NCU04197, CipC protein in Neurospora crassa [Q1K7D6]

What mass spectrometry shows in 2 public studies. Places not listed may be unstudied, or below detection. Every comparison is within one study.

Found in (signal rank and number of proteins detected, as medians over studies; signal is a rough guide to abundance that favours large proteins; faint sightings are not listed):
mycelium  no. 1300 of 3600 (1 study)
conidia  no. 1700 of 3600 (1 study)
cultured cells  no. 1900 of 3600 (1 study)